# Putative transcriptional regulator, LysR family (PA14_26880) in Pseudomonas aeruginosa

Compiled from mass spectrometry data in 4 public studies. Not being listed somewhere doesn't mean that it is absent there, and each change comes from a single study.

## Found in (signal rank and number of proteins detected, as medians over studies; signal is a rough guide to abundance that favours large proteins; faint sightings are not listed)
  cultured cells	no. 1500 of 2800 (3 studies, 1100 to 1800)

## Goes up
  10 h vs 1 h of growth, in Pseudomonas aeruginosa PA14 liquid cultures: 1.6× (n=4)

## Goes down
  nutrient-replete growth vs 48 h nitrogen starvation, in Pseudomonas aeruginosa UCBPP-PA14 cells in MOPS minimal medium: 1.7× (n=4)